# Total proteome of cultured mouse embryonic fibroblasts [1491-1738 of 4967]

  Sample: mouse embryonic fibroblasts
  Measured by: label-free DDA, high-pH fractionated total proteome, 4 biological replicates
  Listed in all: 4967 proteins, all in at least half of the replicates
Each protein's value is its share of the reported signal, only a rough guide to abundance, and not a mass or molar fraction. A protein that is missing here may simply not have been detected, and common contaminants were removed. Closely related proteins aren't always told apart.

| rank | gene name | share (ppm) |
| --- | --- | --- |
| 1491 | Nup50 | 78 |
| 1492 | Prrc2a | 78 |
| 1493 | Ythdf3 | 78 |
| 1494 | Prpf4 | 77 |
| 1495 | Dctn4 | 77 |
| 1496 | Zpr1 | 77 |
| 1497 | Pdzd8 | 77 |
| 1498 | Fip1l1 | 77 |
| 1499 | Usp9x | 77 |
| 1500 | Far1 | 77 |
| 1501 | Plk1 | 77 |
| 1502 | Uhrf1 | 77 |
| 1503 | Dnajc3 | 77 |
| 1504 | Tbl3 | 76 |
| 1505 | Ptpa | 76 |
| 1506 | Ptpn2 | 76 |
| 1507 | Rprd1b | 76 |
| 1508 | Nln | 76 |
| 1509 | Ehd4 | 76 |
| 1510 | Gtpbp1 | 76 |
| 1511 | Exosc8 | 76 |
| 1512 | Pole3 | 76 |
| 1513 | Aco1 | 75 |
| 1514 | Ap1b1 | 75 |
| 1515 | Grk2 | 75 |
| 1516 | Slc29a1 | 75 |
| 1517 | Smchd1 | 75 |
| 1518 | Gfus | 75 |
| 1519 | Qrich1 | 75 |
| 1520 | Slc16a1 | 75 |
| 1521 | Macroh2a2 | 75 |
| 1522 | Rrp9 | 75 |
| 1523 | Adprh | 75 |
| 1524 | Elp1 | 75 |
| 1525 | Anapc1 | 75 |
| 1526 | Prkar2a | 75 |
| 1527 | Pgam5 | 74 |
| 1528 | Rab21 | 74 |
| 1529 | Nup88 | 74 |
| 1530 | Fbxw8 | 74 |
| 1531 | Washc4 | 74 |
| 1532 | S100a4 | 74 |
| 1533 | Arid1a | 74 |
| 1534 | Map4k5 | 74 |
| 1535 | Igf2r | 74 |
| 1536 | S100a10 | 74 |
| 1537 | Plrg1 | 74 |
| 1538 | Psmf1 | 74 |
| 1539 | Nob1 | 74 |
| 1540 | Arhgef40 | 74 |
| 1541 | Ifitm3 | 74 |
| 1542 | Rfc2 | 73 |
| 1543 | Rrp12 | 73 |
| 1544 | Glod4 | 73 |
| 1545 | Lnpk | 73 |
| 1546 | Nae1 | 73 |
| 1547 | Nudcd2 | 73 |
| 1548 | Tor1aip1 | 73 |
| 1549 | Hm13 | 73 |
| 1550 | Mark2 | 73 |
| 1551 | Gusb | 72 |
| 1552 | Ptpn23 | 72 |
| 1553 | Mrps9 | 72 |
| 1554 | Las1l | 72 |
| 1555 | Rab34 | 72 |
| 1556 | Paxbp1 | 72 |
| 1557 | Metap1 | 72 |
| 1558 | Arhgef2 | 72 |
| 1559 | Ap2s1 | 72 |
| 1560 | Emilin1 | 72 |
| 1561 | Polr1g | 71 |
| 1562 | Faf2 | 71 |
| 1563 | Polr2e | 71 |
| 1564 | Supt6h | 71 |
| 1565 | Rpf2 | 71 |
| 1566 | Denr | 71 |
| 1567 | Emc3 | 71 |
| 1568 | Ddi2 | 71 |
| 1569 | Imp3 | 71 |
| 1570 | Wdr18 | 71 |
| 1571 | Rcor1 | 71 |
| 1572 | Mri1 | 71 |
| 1573 | Fxr2 | 71 |
| 1574 | Wbp11 | 71 |
| 1575 | Plod2 | 70 |
| 1576 | Fam50a | 70 |
| 1577 | Ddx54 | 70 |
| 1578 | Rrp1 | 70 |
| 1579 | Arhgdib | 70 |
| 1580 | Ptk7 | 70 |
| 1581 | Arl2 | 69 |
| 1582 | Fkbp5 | 69 |
| 1583 | Etfdh | 69 |
| 1584 | Pkn2 | 69 |
| 1585 | Csrp2 | 69 |
| 1586 | Aldh9a1 | 69 |
| 1587 | Ube2v2 | 69 |
| 1588 | Cpd | 69 |
| 1589 | Ap1m1 | 69 |
| 1590 | Fblim1 | 69 |
| 1591 | Gpc1 | 69 |
| 1592 | Necap2 | 69 |
| 1593 | Blvrb | 68 |
| 1594 | Dhrs13 | 68 |
| 1595 | Fam98a | 68 |
| 1596 | Capn1 | 68 |
| 1597 | Lmf2 | 68 |
| 1598 | Vasp | 68 |
| 1599 | Mrps27 | 68 |
| 1600 | Ythdf2 | 68 |
| 1601 | Qtrt1 | 68 |
| 1602 | Prpf38a | 68 |
| 1603 | Usp39 | 68 |
| 1604 | Pitpnb | 68 |
| 1605 | Dnph1 | 68 |
| 1606 | Dpf2 | 68 |
| 1607 | Ppp6r3 | 67 |
| 1608 | Cstf2 | 67 |
| 1609 | Csk | 67 |
| 1610 | Lsm12 | 67 |
| 1611 | Arih1 | 67 |
| 1612 | Sdcbp | 67 |
| 1613 | Bag3 | 67 |
| 1614 | Ppp6c | 67 |
| 1615 | Src | 67 |
| 1616 | Wasf2 | 67 |
| 1617 | Cstf1 | 66 |
| 1618 | Ilkap | 66 |
| 1619 | Dhx33 | 66 |
| 1620 | Mrps28 | 66 |
| 1621 | Exosc2 | 66 |
| 1622 | Cdc23 | 66 |
| 1623 | Vapa | 66 |
| 1624 | Acsf2 | 66 |
| 1625 | Osbpl9 | 66 |
| 1626 | Fads3 | 66 |
| 1627 | Akap8 | 66 |
| 1628 | Bysl | 66 |
| 1629 | Ptcd3 | 66 |
| 1630 | Myo1e | 65 |
| 1631 | Birc6 | 65 |
| 1632 | Ciapin1 | 65 |
| 1633 | Stx7 | 65 |
| 1634 | Cebpz | 65 |
| 1635 | Saal1 | 65 |
| 1636 | Stx5 | 65 |
| 1637 | Nol11 | 65 |
| 1638 | Mrpl39 | 65 |
| 1639 | Thumpd1 | 65 |
| 1640 | Rps6ka3 | 65 |
| 1641 | Ndufv1 | 65 |
| 1642 | Luzp1 | 65 |
| 1643 | Ogt | 65 |
| 1644 | Ap3m1 | 65 |
| 1645 | Nup214 | 65 |
| 1646 | Spag9 | 65 |
| 1647 | Kif20a | 64 |
| 1648 | Mtx1 | 64 |
| 1649 | Dynll1 | 64 |
| 1650 | Asl | 64 |
| 1651 | Kctd10 | 64 |
| 1652 | Nvl | 64 |
| 1653 | Tbcb | 64 |
| 1654 | Skic8 | 64 |
| 1655 | Bcl10 | 64 |
| 1656 | Eml4 | 64 |
| 1657 | Cpsf1 | 64 |
| 1658 | Stk24 | 64 |
| 1659 | Naa10 | 64 |
| 1660 | Tjp2 | 63 |
| 1661 | Ankrd17 | 63 |
| 1662 | Casp8 | 63 |
| 1663 | Atp6v1c1 | 63 |
| 1664 | Uba6 | 63 |
| 1665 | Cstf3 | 63 |
| 1666 | Rfc3 | 63 |
| 1667 | Stau1 | 63 |
| 1668 | Ercc6l | 63 |
| 1669 | Rab35 | 62 |
| 1670 | Pdk3 | 62 |
| 1671 | Abcd3 | 62 |
| 1672 | Ppfibp1 | 62 |
| 1673 | Sh3pxd2b | 62 |
| 1674 | Vps25 | 62 |
| 1675 | Rwdd1 | 62 |
| 1676 | Psph | 62 |
| 1677 | Pola1 | 62 |
| 1678 | Rpl7l1 | 62 |
| 1679 | Ranbp3 | 62 |
| 1680 | Tnc | 62 |
| 1681 | Usp47 | 62 |
| 1682 | Flot2 | 62 |
| 1683 | Inf2 | 62 |
| 1684 | Gigyf2 | 62 |
| 1685 | Rras | 62 |
| 1686 | Tsfm | 61 |
| 1687 | Eny2 | 61 |
| 1688 | Tubg1 | 61 |
| 1689 | Pum3 | 61 |
| 1690 | Pds5b | 61 |
| 1691 | Lnpep | 61 |
| 1692 | Ppp2r1b | 61 |
| 1693 | Imp4 | 61 |
| 1694 | Sgta | 61 |
| 1695 | Dennd10 | 61 |
| 1696 | Igf2bp3 | 61 |
| 1697 | Dap3 | 61 |
| 1698 | Commd9 | 61 |
| 1699 | Tm9sf3 | 61 |
| 1700 | Ano6 | 61 |
| 1701 | Slx9 | 61 |
| 1702 | Ppih | 61 |
| 1703 | Usp15 | 61 |
| 1704 | Dock7 | 61 |
| 1705 | Fam3c | 61 |
| 1706 | Nploc4 | 60 |
| 1707 | Prkci | 60 |
| 1708 | Dnaja3 | 60 |
| 1709 | Ube3a | 60 |
| 1710 | Cav2 | 60 |
| 1711 | Phpt1 | 60 |
| 1712 | Acad9 | 60 |
| 1713 | Atp1b1 | 60 |
| 1714 | Trip10 | 60 |
| 1715 | Dnaaf5 | 60 |
| 1716 | Uap1 | 60 |
| 1717 | Nfkb2 | 60 |
| 1718 | Dhx36 | 60 |
| 1719 | Anxa11 | 60 |
| 1720 | Atp13a1 | 60 |
| 1721 | Trip6 | 60 |
| 1722 | Dpm1 | 60 |
| 1723 | Clpx | 60 |
| 1724 | Ik | 60 |
| 1725 | Emg1 | 60 |
| 1726 | Hmgb3 | 60 |
| 1727 | Pus1 | 60 |
| 1728 | Lima1 | 60 |
| 1729 | Stk3 | 60 |
| 1730 | Jpt1 | 60 |
| 1731 | Cpsf7 | 59 |
| 1732 | Yap1 | 59 |
| 1733 | Ccdc22 | 59 |
| 1734 | Hook3 | 59 |
| 1735 | Luc7l | 59 |
| 1736 | Iars2 | 59 |
| 1737 | Sqor | 59 |
| 1738 | Nrbp1 | 59 |